# Proteins in blood plasma of adults with obesity before Roux-en-Y gastric bypass

Fasting blood plasma was taken within 48 hours before Roux-en-Y gastric bypass from adults with obesity being treated surgically. For the two weeks beforehand the patients followed an 800–1000 kcal/day diet and took vitamin and mineral supplements. The plasma was not depleted of its most abundant proteins before digestion, so highly concentrated carriers, immunoglobulins and acute-phase proteins dominate what can be measured.

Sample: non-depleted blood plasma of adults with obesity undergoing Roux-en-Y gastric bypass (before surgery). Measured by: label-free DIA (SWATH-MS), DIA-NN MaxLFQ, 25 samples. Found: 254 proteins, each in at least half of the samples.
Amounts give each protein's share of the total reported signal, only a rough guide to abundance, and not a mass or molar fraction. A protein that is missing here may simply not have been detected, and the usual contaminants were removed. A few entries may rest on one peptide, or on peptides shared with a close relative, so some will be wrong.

| Rank | Gene | Accession | Name | Share (ppm) | Found in |
| --- | --- | --- | --- | --- | --- |
| 1 | ALB | P02768 | Albumin | 150000 | 25/25 |
| 2 | IGHG1 | P01857 | Immunoglobulin heavy constant gamma 1 | 140000 | 25/25 |
| 3 | HP | P00738 | Haptoglobin | 66000 | 25/25 |
| 4 | SERPINA1 | P01009 | Alpha-1-antitrypsin | 63000 | 25/25 |
| 5 | A2M | P01023 | Alpha-2-macroglobulin | 48000 | 25/25 |
| 6 | IGHG3 | P01860 | Immunoglobulin heavy constant gamma 3 | 44000 | 25/25 |
| 7 | IGHA1 | P01876 | Immunoglobulin heavy constant alpha 1 | 42000 | 25/25 |
| 8 | TF | P02787 | Serotransferrin | 38000 | 25/25 |
| 9 | IGLL5 | B9A064 | Immunoglobulin lambda-like polypeptide 5 | 30000 | 25/25 |
| 10 | IGKV3-15 | P01624 | Immunoglobulin kappa variable 3-15 | 22000 | 25/25 |
| 11 | APOA1 | P02647 | Apolipoprotein A-I | 17000 | 25/25 |
| 12 | FGB | P02675 | Fibrinogen beta chain | 16000 | 25/25 |
| 13 | IGHG2 | P01859 | Immunoglobulin heavy constant gamma 2 | 16000 | 25/25 |
| 14 | C3 | P01024 | Complement C3 | 15000 | 25/25 |
| 15 | IGKC | P01834 | Immunoglobulin kappa constant | 15000 | 25/25 |
| 16 | HPX | P02790 | Hemopexin | 14000 | 25/25 |
| 17 | FGA | P02671 | Fibrinogen alpha chain | 13000 | 25/25 |
| 18 | APOA2 | P02652 | Apolipoprotein A-II | 12000 | 25/25 |
| 19 | IGLC3 | P0DOY3 | Immunoglobulin lambda constant 3 | 12000 | 25/25 |
| 20 | IGKV3D-11 | A0A0A0MRZ8 | Immunoglobulin kappa variable 3D-11 | 12000 | 25/25 |
| 21 | IGHM | P01871 | Immunoglobulin heavy constant mu | 10000 | 25/25 |
| 22 | FGG | P02679 | Fibrinogen gamma chain | 9400 | 25/25 |
| 23 | A1BG | P04217 | Alpha-1B-glycoprotein | 8000 | 25/25 |
| 24 | KNG1 | P01042 | Kininogen-1 | 7500 | 25/25 |
| 25 | SERPINC1 | P01008 | Antithrombin-III | 6500 | 25/25 |
| 26 | AHSG | P02765 | Alpha-2-HS-glycoprotein | 6300 | 25/25 |
| 27 | C4A | P0C0L4 | Complement C4-A | 6200 | 25/25 |
| 28 | IGKV3-20 | P01619 | Immunoglobulin kappa variable 3-20 | 5800 | 25/25 |
| 29 | CP | P00450 | Ceruloplasmin | 5000 | 25/25 |
| 30 | APOC3 | P02656 | Apolipoprotein C-III | 4900 | 25/25 |
| 31 | TTR | P02766 | Transthyretin | 4800 | 25/25 |
| 32 | CLU | P10909 | Clusterin | 4500 | 25/25 |
| 33 | ITIH2 | P19823 | Inter-alpha-trypsin inhibitor heavy chain H2 | 4400 | 25/25 |
| 34 | APOH | P02749 | Beta-2-glycoprotein 1 | 3800 | 25/25 |
| 35 | CFH | P08603 | Complement factor H | 3600 | 25/25 |
| 36 | F2 | P00734 | Prothrombin | 3500 | 25/25 |
| 37 | IGKV1-5 | P01602 | Immunoglobulin kappa variable 1-5 | 3500 | 25/25 |
| 38 | GC | P02774 | Vitamin D-binding protein | 3500 | 25/25 |
| 39 | C1QC | P02747 | Complement C1q subcomponent subunit C | 3000 | 25/25 |
| 40 | ITIH4 | Q14624 | Inter-alpha-trypsin inhibitor heavy chain H4 | 3000 | 25/25 |
| 41 | CFB | P00751 | Complement factor B | 2900 | 25/25 |
| 42 | APOA4 | P06727 | Apolipoprotein A-IV | 2900 | 25/25 |
| 43 | VTN | P04004 | Vitronectin | 2800 | 25/25 |
| 44 | APOE | P02649 | Apolipoprotein E | 2800 | 25/25 |
| 45 | SERPIND1 | P05546 | Heparin cofactor 2 | 2700 | 25/25 |
| 46 | AMBP | P02760 | Protein AMBP | 2700 | 25/25 |
| 47 | APOB | P04114 | Apolipoprotein B-100 | 2600 | 25/25 |
| 48 | SERPING1 | P05155 | Plasma protease C1 inhibitor | 2600 | 25/25 |
| 49 | SERPINF2 | P08697 | Alpha-2-antiplasmin | 2600 | 25/25 |
| 50 | ITIH1 | P19827 | Inter-alpha-trypsin inhibitor heavy chain H1 | 2500 | 25/25 |
| 51 | PLG | P00747 | Plasminogen | 2500 | 25/25 |
| 52 | SERPINA3 | P01011 | Alpha-1-antichymotrypsin | 2300 | 25/25 |
| 53 | IGKV2-40 | A0A087WW87 | Immunoglobulin kappa variable 2-40 | 2100 | 25/25 |
| 54 | IGLV1-47 | P01700 | Immunoglobulin lambda variable 1-47 | 2100 | 25/25 |
| 55 | HBA1 | P69905 | Hemoglobin subunit alpha | 2100 | 25/25 |
| 56 | IGKV3D-20 | A0A0C4DH25 | Immunoglobulin kappa variable 3D-20 | 2100 | 25/25 |
| 57 | IGLV7-46 | A0A075B6I9 | Immunoglobulin lambda variable 7-46 | 2000 | 25/25 |
| 58 | LRG1 | P02750 | Leucine-rich alpha-2-glycoprotein | 1700 | 25/25 |
| 59 | HRG | P04196 | Histidine-rich glycoprotein | 1500 | 25/25 |
| 60 | IGHV1-18 | A0A0C4DH31 | Immunoglobulin heavy variable 1-18 | 1500 | 25/25 |
| 61 | FN1 | P02751 | Fibronectin | 1400 | 25/25 |
| 62 | SAA4 | P35542 | Serum amyloid A-4 protein | 1400 | 25/25 |
| 63 | IGHV4-61 | A0A0C4DH41 | Immunoglobulin heavy variable 4-61 | 1200 | 25/25 |
| 64 | C9 | P02748 | Complement component C9 | 1200 | 25/25 |
| 65 | APOC2 | P02655 | Apolipoprotein C-II | 1100 | 25/25 |
| 66 | RBP4 | P02753 | Retinol-binding protein 4 | 1100 | 25/25 |
| 67 | ORM2 | P19652 | Alpha-1-acid glycoprotein 2 | 1100 | 25/25 |
| 68 | KLKB1 | P03952 | Plasma kallikrein | 1100 | 25/25 |
| 69 | A0A0J9YY99 | A0A0J9YY99 | Ig-like domain-containing protein | 1000 | 25/25 |
| 70 | AGT | P01019 | Angiotensinogen | 990 | 25/25 |
| 71 | HBB | P68871 | Hemoglobin subunit beta | 970 | 25/25 |
| 72 | IGHG4 | P01861 | Immunoglobulin heavy constant gamma 4 | 950 | 25/25 |
| 73 | ORM1 | P02763 | Alpha-1-acid glycoprotein 1 | 950 | 25/25 |
| 74 | IGHA2 | P01877 | Immunoglobulin heavy constant alpha 2 | 950 | 25/25 |
| 75 | C4BPA | P04003 | C4b-binding protein alpha chain | 930 | 25/25 |
| 76 | APOC1 | P02654 | Apolipoprotein C-I | 900 | 25/25 |
| 77 | APOD | P05090 | Apolipoprotein D | 860 | 25/25 |
| 78 | IGHV1OR15-1 | A0A075B7D0 | Immunoglobulin heavy variable 1/OR15-1 (non-functional) | 840 | 25/25 |
| 79 | PGLYRP2 | Q96PD5 | N-acetylmuramoyl-L-alanine amidase | 830 | 25/25 |
| 80 | LUM | P51884 | Lumican | 800 | 25/25 |
| 81 | IGLV3-19 | P01714 | Immunoglobulin lambda variable 3-19 | 740 | 25/25 |
| 82 | AFM | P43652 | Afamin | 710 | 25/25 |
| 83 | PON1 | P27169 | Serum paraoxonase/arylesterase 1 | 650 | 25/25 |
| 84 | SERPINF1 | P36955 | Pigment epithelium-derived factor | 640 | 25/25 |
| 85 | F12 | P00748 | Coagulation factor XII | 630 | 25/25 |
| 86 | SERPINA6 | P08185 | Corticosteroid-binding globulin | 600 | 25/25 |
| 87 | C8G | P07360 | Complement component C8 gamma chain | 590 | 25/25 |
| 88 | CPN2 | P22792 | Carboxypeptidase N subunit 2 | 570 | 25/25 |
| 89 | HPR | P00739 | Haptoglobin-related protein | 550 | 25/25 |
| 90 | GSN | P06396 | Gelsolin | 550 | 25/25 |
| 91 | C2 | P06681 | Complement C2 | 510 | 25/25 |
| 92 | IGLV3-9 | A0A075B6K5 | Immunoglobulin lambda variable 3-9 | 500 | 25/25 |
| 93 | CFI | P05156 | Complement factor I | 490 | 25/25 |
| 94 | SERPINA4 | P29622 | Kallistatin | 470 | 25/25 |
| 95 | C8A | P07357 | Complement component C8 alpha chain | 470 | 25/25 |
| 96 | IGHV3-13 | P01766 | Immunoglobulin heavy variable 3-13 | 430 | 25/25 |
| 97 | CFHR2 | P36980 | Complement factor H-related protein 2 | 430 | 25/25 |
| 98 | C5 | P01031 | Complement C5 | 430 | 25/25 |
| 99 | IGKV3-7 | A0A075B6H7 | Probable non-functional immunoglobulin kappa variable 3-7 | 400 | 25/25 |
| 100 | C1S | P09871 | Complement C1s subcomponent | 380 | 25/25 |
| 101 | IGHV3-74 | A0A0B4J1X5 | Immunoglobulin heavy variable 3-74 | 360 | 25/25 |
| 102 | PROS1 | P07225 | Vitamin K-dependent protein S | 360 | 25/25 |
| 103 | IGHV5-51 | A0A0C4DH38 | Immunoglobulin heavy variable 5-51 | 340 | 25/25 |
| 104 | CPN1 | P15169 | Carboxypeptidase N catalytic chain | 340 | 25/25 |
| 105 | C6 | P13671 | Complement component C6 | 330 | 25/25 |
| 106 | IGHV1-3 | A0A0C4DH29 | Immunoglobulin heavy variable 1-3 | 330 | 24/25 |
| 107 | HABP2 | Q14520 | Factor VII-activating protease | 310 | 25/25 |
| 108 | C1QB | P02746 | Complement C1q subcomponent subunit B | 310 | 25/25 |
| 109 | IGHV3-15 | A0A0B4J1V0 | Immunoglobulin heavy variable 3-15 | 300 | 25/25 |
| 110 | JCHAIN | P01591 | Immunoglobulin J chain | 300 | 25/25 |
| 111 | C1R | P00736 | Complement C1r subcomponent | 300 | 25/25 |
| 112 | FCN3 | O75636 | Ficolin-3 | 290 | 25/25 |
| 113 | FBLN1 | P23142 | Fibulin-1 | 280 | 25/25 |
| 114 | F10 | P00742 | Coagulation factor X | 270 | 25/25 |
| 115 | IGHV3-9 | P01782 | Immunoglobulin heavy variable 3-9 | 260 | 25/25 |
| 116 | CFHR1 | Q03591 | Complement factor H-related protein 1 | 260 | 25/25 |
| 117 | IGKV2-30 | P06310 | Immunoglobulin kappa variable 2-30 | 260 | 25/25 |
| 118 | IGKV2-24 | A0A0C4DH68 | Immunoglobulin kappa variable 2-24 | 260 | 25/25 |
| 119 | IGHV3-35 | A0A0C4DH35 | Probable non-functional immunoglobulin heavy variable 3-35 | 240 | 25/25 |
| 120 | LGALS3BP | Q08380 | Galectin-3-binding protein | 240 | 25/25 |
| 121 | AZGP1 | P25311 | Zinc-alpha-2-glycoprotein | 230 | 25/25 |
| 122 | IGFALS | P35858 | Insulin-like growth factor-binding protein complex acid labile subunit | 230 | 25/25 |
| 123 | C8B | P07358 | Complement component C8 beta chain | 230 | 25/25 |
| 124 | PPBP | P02775 | Platelet basic protein | 230 | 25/25 |
| 125 | GPLD1 | P80108 | Phosphatidylinositol-glycan-specific phospholipase D | 220 | 25/25 |
| 126 | CD5L | O43866 | CD5 antigen-like | 210 | 25/25 |
| 127 | IGHV2-26 | A0A0B4J1V2 | Immunoglobulin heavy variable 2-26 | 200 | 25/25 |
| 128 | ITIH3 | Q06033 | Inter-alpha-trypsin inhibitor heavy chain H3 | 200 | 25/25 |
| 129 | A0A0G2JRQ6 | A0A0G2JRQ6 | Ig-like domain-containing protein | 200 | 25/25 |
| 130 | IGLV3-10 | A0A075B6K4 | Immunoglobulin lambda variable 3-10 | 200 | 25/25 |
| 131 | SERPINA5 | P05154 | Plasma serine protease inhibitor | 200 | 23/25 |
| 132 | CLEC3B | P05452 | Tetranectin | 170 | 25/25 |
| 133 | PZP | P20742 | Pregnancy zone protein | 160 | 24/25 |
| 134 | IGKV6D-21 | A0A0A0MT36 | Immunoglobulin kappa variable 6D-21 | 150 | 25/25 |
| 135 | ECM1 | Q16610 | Extracellular matrix protein 1 | 150 | 25/25 |
| 136 | IGHV3-43 | A0A0B4J1X8 | Immunoglobulin heavy variable 3-43 | 150 | 25/25 |
| 137 | IGKV1D-33 | P01593 | Immunoglobulin kappa variable 1D-33 | 140 | 25/25 |
| 138 | APOL1 | O14791 | Apolipoprotein L1 | 140 | 25/25 |
| 139 | IGHV3-64D | A0A0J9YX35 | Immunoglobulin heavy variable 3-64D | 130 | 25/25 |
| 140 | F11 | P03951 | Coagulation factor XI | 130 | 25/25 |
| 141 | C7 | P10643 | Complement component C7 | 130 | 25/25 |
| 142 | IGLV8-61 | A0A075B6I0 | Immunoglobulin lambda variable 8-61 | 130 | 23/25 |
| 143 | APOM | O95445 | Apolipoprotein M | 130 | 25/25 |
| 144 | LYZ | P61626 | Lysozyme C | 130 | 25/25 |
| 145 | LCAT | P04180 | Phosphatidylcholine-sterol acyltransferase | 120 | 25/25 |
| 146 | CD44 | P16070 | CD44 antigen | 110 | 25/25 |
| 147 | CPB2 | Q96IY4 | Carboxypeptidase B2 | 100 | 25/25 |
| 148 | IGLV3-27 | P01718 | Immunoglobulin lambda variable 3-27 | 100 | 25/25 |
| 149 | CFP | P27918 | Properdin | 100 | 24/25 |
| 150 | IGHV3-73 | A0A0B4J1V6 | Immunoglobulin heavy variable 3-73 | 99 | 25/25 |
| 151 | CD14 | P08571 | Monocyte differentiation antigen CD14 | 98 | 25/25 |
| 152 | CNDP1 | Q96KN2 | Beta-Ala-His dipeptidase | 95 | 25/25 |
| 153 | B2M | P61769 | Beta-2-microglobulin | 94 | 25/25 |
| 154 | EFEMP1 | Q12805 | EGF-containing fibulin-like extracellular matrix protein 1 | 92 | 25/25 |
| 155 | IGLV1-51 | P01701 | Immunoglobulin lambda variable 1-51 | 91 | 25/25 |
| 156 | TFRC | P02786 | Transferrin receptor protein 1 | 89 | 25/25 |
| 157 | IGKV6-21 | A0A0C4DH24 | Immunoglobulin kappa variable 6-21 | 87 | 23/25 |
| 158 | C4BPB | P20851 | C4b-binding protein beta chain | 87 | 25/25 |
| 159 | SERPINA7 | P05543 | Thyroxine-binding globulin | 87 | 25/25 |
| 160 | F9 | P00740 | Coagulation factor IX | 86 | 25/25 |
| 161 | SHBG | P04278 | Sex hormone-binding globulin | 86 | 25/25 |
| 162 | C1QA | P02745 | Complement C1q subcomponent subunit A | 85 | 24/25 |
| 163 | APOC4 | P55056 | Apolipoprotein C-IV | 85 | 25/25 |
| 164 | IGHV3-7 | P01780 | Immunoglobulin heavy variable 3-7 | 84 | 25/25 |
| 165 | MST1 | P26927 | Hepatocyte growth factor-like protein | 83 | 25/25 |
| 166 | CFHR4 | Q92496 | Complement factor H-related protein 4 | 83 | 24/25 |
| 167 | IGHV3-72 | A0A0B4J1Y9 | Immunoglobulin heavy variable 3-72 | 81 | 23/25 |
| 168 | TNXB | P22105 | Tenascin-X | 78 | 25/25 |
| 169 | LPA | P08519 | Apolipoprotein(a) | 77 | 21/25 |
| 170 | CFD | P00746 | Complement factor D | 77 | 25/25 |
| 171 | C4B | P0C0L5 | Complement C4-B | 75 | 21/25 |
| 172 | IGHV4-30-2 | A0A087WSY4 | Immunoglobulin heavy variable 4-30-2 | 72 | 25/25 |
| 173 | BCHE | P06276 | Cholinesterase | 67 | 22/25 |
| 174 | HGFAC | Q04756 | Hepatocyte growth factor activator serine protease | 66 | 24/25 |
| 175 | SAA1 | P0DJI8 | Serum amyloid A-1 protein | 65 | 24/25 |
| 176 | SAA2 | P0DJI9 | Serum amyloid A-2 protein | 63 | 22/25 |
| 177 | IGHD | P01880 | Immunoglobulin heavy constant delta | 62 | 20/25 |
| 178 | LCP1 | P13796 | Plastin-2 | 60 | 25/25 |
| 179 | QSOX1 | O00391 | Sulfhydryl oxidase 1 | 59 | 19/25 |
| 180 | IGHV4-28 | A0A0C4DH34 | Immunoglobulin heavy variable 4-28 | 58 | 25/25 |
| 181 | F13A1 | P00488 | Coagulation factor XIII A chain | 57 | 25/25 |
| 182 | FCGBP | Q9Y6R7 | IgGFc-binding protein | 57 | 25/25 |
| 183 | IGLV2-18 | A0A075B6J9 | Immunoglobulin lambda variable 2-18 | 57 | 15/25 |
| 184 | F13B | P05160 | Coagulation factor XIII B chain | 54 | 25/25 |
| 185 | CHL1 | O00533 | Neural cell adhesion molecule L1-like protein | 50 | 25/25 |
| 186 | PRG4 | Q92954 | Proteoglycan 4 | 50 | 25/25 |
| 187 | C1RL | Q9NZP8 | Complement C1r subcomponent-like protein | 46 | 25/25 |
| 188 | HBD | P02042 | Hemoglobin subunit delta | 44 | 21/25 |
| 189 | ERN1 | O75460 | Serine/threonine-protein kinase/endoribonuclease IRE1 | 43 | 25/25 |
| 190 | PLTP | P55058 | Phospholipid transfer protein | 43 | 25/25 |
| 191 | ATRN | O75882 | Attractin | 42 | 25/25 |
| 192 | IGHV1-58 | A0A0C4DH39 | Immunoglobulin heavy variable 1-58 | 42 | 22/25 |
| 193 | IGLC7 | A0M8Q6 | Immunoglobulin lambda constant 7 | 41 | 24/25 |
| 194 | MAN1A1 | P33908 | Mannosyl-oligosaccharide 1,2-alpha-mannosidase IA | 41 | 19/25 |
| 195 | IGHV2-5 | P01817 | Immunoglobulin heavy variable 2-5 | 39 | 25/25 |
| 196 | COMP | P49747 | Cartilage oligomeric matrix protein | 35 | 23/25 |
| 197 | FCN2 | Q15485 | Ficolin-2 | 33 | 21/25 |
| 198 | COLEC11 | Q9BWP8 | Collectin-11 | 32 | 22/25 |
| 199 | F5 | P12259 | Coagulation factor V | 30 | 25/25 |
| 200 | IGKV4-1 | P06312 | Immunoglobulin kappa variable 4-1 | 30 | 18/25 |
| 201 | CRTAC1 | Q9NQ79 | Cartilage acidic protein 1 | 29 | 23/25 |
| 202 | IGLV2-23 | P01705 | Immunoglobulin lambda variable 2-23 | 29 | 25/25 |
| 203 | IGKV1-17 | P01599 | Immunoglobulin kappa variable 1-17 | 28 | 23/25 |
| 204 | IGLV9-49 | A0A0B4J1Y8 | Immunoglobulin lambda variable 9-49 | 28 | 20/25 |
| 205 | VWF | P04275 | von Willebrand factor | 28 | 23/25 |
| 206 | IGFBP3 | P17936 | Insulin-like growth factor-binding protein 3 | 28 | 22/25 |
| 207 | CRP | P02741 | C-reactive protein | 26 | 22/25 |
| 208 | FETUB | Q9UGM5 | Fetuin-B | 26 | 15/25 |
| 209 | PROC | P04070 | Vitamin K-dependent protein C | 25 | 20/25 |
| 210 | THBS1 | P07996 | Thrombospondin-1 | 25 | 20/25 |
| 211 | APMAP | Q9HDC9 | Adipocyte plasma membrane-associated protein | 23 | 21/25 |
| 212 | CFHR5 | Q9BXR6 | Complement factor H-related protein 5 | 22 | 23/25 |
| 213 | MASP1 | P48740 | Mannan-binding lectin serine protease 1 | 22 | 23/25 |
| 214 | SERPINA10 | Q9UK55 | Protein Z-dependent protease inhibitor | 21 | 25/25 |
| 215 | SELENOP | P49908 | Selenoprotein P | 20 | 22/25 |
| 216 | IGHV3-33 | P01772 | Immunoglobulin heavy variable 3-33 | 20 | 18/25 |
| 217 | BTD | P43251 | Biotinidase | 19 | 24/25 |
| 218 | GLIPR2 | Q9H4G4 | Golgi-associated plant pathogenesis-related protein 1 | 19 | 23/25 |
| 219 | SPP2 | Q13103 | Secreted phosphoprotein 24 | 17 | 25/25 |
| 220 | PIGR | P01833 | Polymeric immunoglobulin receptor | 16 | 21/25 |
| 221 | APCS | P02743 | Serum amyloid P-component | 16 | 24/25 |
| 222 | IGHV3-49 | A0A0A0MS15 | Immunoglobulin heavy variable 3-49 | 16 | 24/25 |
| 223 | PROZ | P22891 | Vitamin K-dependent protein Z | 16 | 20/25 |
| 224 | IGHV2-70D | A0A0C4DH43 | Immunoglobulin heavy variable 2-70D | 15 | 17/25 |
| 225 | CST3 | P01034 | Cystatin-C | 14 | 25/25 |
| 226 | CDH5 | P33151 | Cadherin-5 | 14 | 23/25 |
| 227 | CRISP3 | P54108 | Cysteine-rich secretory protein 3 | 14 | 25/25 |
| 228 | PF4 | P02776 | Platelet factor 4 | 13 | 18/25 |
| 229 | CD163 | Q86VB7 | Scavenger receptor cysteine-rich type 1 protein M130 | 13 | 25/25 |
| 230 | HSPA5 | P11021 | Endoplasmic reticulum chaperone BiP | 13 | 24/25 |
| 231 | APOF | Q13790 | Apolipoprotein F | 12 | 16/25 |
| 232 | PKM | P14618 | Pyruvate kinase PKM | 11 | 23/25 |
| 233 | PVR | P15151 | Poliovirus receptor | 11 | 15/25 |
| 234 | COL6A3 | P12111 | Collagen alpha-3(VI) chain | 11 | 23/25 |
| 235 | ADAMTSL4 | Q6UY14 | ADAMTS-like protein 4 | 10 | 15/25 |
| 236 | FLNA | P21333 | Filamin-A | 10 | 14/25 |
| 237 | PI16 | Q6UXB8 | Peptidase inhibitor 16 | 9.8 | 23/25 |
| 238 | GPX3 | P22352 | Glutathione peroxidase 3 | 9.8 | 20/25 |
| 239 | IGHV1-69D | A0A0B4J2H0 | Immunoglobulin heavy variable 1-69D | 9.5 | 13/25 |
| 240 | FCGR3A | P08637 | Low affinity immunoglobulin gamma Fc region receptor III-A | 9.4 | 20/25 |
| 241 | COL6A1 | P12109 | Collagen alpha-1(VI) chain | 9.3 | 14/25 |
| 242 | SPARCL1 | Q14515 | SPARC-like protein 1 | 8.6 | 19/25 |
| 243 | PTPRJ | Q12913 | Receptor-type tyrosine-protein phosphatase eta | 7.8 | 18/25 |
| 244 | LDHA | P00338 | L-lactate dehydrogenase A chain | 7.1 | 19/25 |
| 245 | IGHV3-64 | A0A075B6Q5 | Immunoglobulin heavy variable 3-64 | 6.9 | 13/25 |
| 246 | TGFBI | Q15582 | Transforming growth factor-beta-induced protein ig-h3 | 6.7 | 17/25 |
| 247 | HSPG2 | P98160 | Basement membrane-specific heparan sulfate proteoglycan core protein | 6.5 | 18/25 |
| 248 | RARRES2 | Q99969 | Retinoic acid receptor responder protein 2 | 6.2 | 21/25 |
| 249 | ENPP2 | Q13822 | Autotaxin | 5.7 | 16/25 |
| 250 | DBH | P09172 | Dopamine beta-hydroxylase | 4.6 | 14/25 |
| 251 | CDH1 | P12830 | Cadherin-1 | 3.8 | 16/25 |
| 252 | ICAM1 | P05362 | Intercellular adhesion molecule 1 | 3.5 | 19/25 |
| 253 | LTF | P02788 | Lactotransferrin | 3.2 | 13/25 |
| 254 | PCYOX1 | Q9UHG3 | Prenylcysteine oxidase 1 | 1.7 | 13/25 |

Albumin and immunoglobulin heavy constant gamma 1 lead the list, followed by classic high-abundance plasma proteins such as haptoglobin, alpha-1-antitrypsin and alpha-2-macroglobulin, with transferrin, apolipoprotein A-I and the fibrinogen chains further down. Values are each protein's share of the total signal, not absolute concentrations. Scarcer coagulation proteins such as factor X and protein C fall near the bottom. Rows for individual immunoglobulin variable segments rest on peptides shared across the antibody repertoire rather than on specific antibodies.